Title: Arabidopsis thaliana At5g67630 P-loop containing nucleoside triphosphate hydrolases superfamily protein

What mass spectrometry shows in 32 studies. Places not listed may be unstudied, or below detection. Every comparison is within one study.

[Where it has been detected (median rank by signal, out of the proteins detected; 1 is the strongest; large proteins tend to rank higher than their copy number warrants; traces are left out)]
cell suspension culture | no. 910 of 4800 (1 study)
embryo | no. 630 of 1900 (1 study)
cultured cells | no. 870 of 3500 (3 studies, 740 to 1400)
root | no. 1800 of 7100 (4 studies, 1400 to 2600)
shoot | no. 2200 of 6100 (2 studies, 2000 to 2300)
dry seed | no. 1500 of 2800 (1 study)
leaf | no. 1900 of 4300 (1 study)
leaf epidermis | no. 1900 of 3700 (1 study)
whole plant | no. 2300 of 4800 (4 studies, 2100 to 6100)
seedling | no. 2300 of 4900 (8 studies, middle half 1900 to 2600)
leaf epidermis (Arabidopsis thaliana with Fusarium graminearum) | no. 2400 of 3600 (1 study)
rosette | no. 2800 of 4600 (2 studies, 2300 to 3400)

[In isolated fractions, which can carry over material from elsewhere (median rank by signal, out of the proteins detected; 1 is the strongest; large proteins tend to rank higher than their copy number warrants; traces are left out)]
leaf nuclei, nuclear extract | no. 99 of 1600 (1 study)
cultured cells, clathrin-coated vesicles | no. 500 of 3400 (1 study)

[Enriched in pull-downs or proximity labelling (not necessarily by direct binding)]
NRPD1-3xFLAG pull-down vs nrpd1-3 mutant without tag — anti-FLAG pull-downs from flowers of Arabidopsis thaliana — 3× (n=3)
TRB1-GFP pull-down vs EDS1-GFP background control — anti-GFP pull-downs from nuclei-enriched extracts of leaves of transgenic Arabidopsis thaliana plants — 2.2× (n=3)
TRB3-GFP pull-down vs EDS1-GFP background control — anti-GFP pull-downs from nuclei-enriched extracts of leaves of transgenic Arabidopsis thaliana plants — 2.2× (n=3)
GFP-FREE1 pull-down vs GFP alone — anti-GFP pull-downs from Arabidopsis thaliana seedlings — quantified only in GFP-FREE1 (n=3)
VRN1-FLAG line #37 IP vs IP in wild type without the transgene — anti-FLAG immunoprecipitates from crosslinked nuclei of Arabidopsis thaliana seedlings — 4.1× (n=2)
CHR4 pull-down vs YFP alone — GFP-trap pull-downs from nuclei of Arabidopsis thaliana shoot tissue — 5× (n=3)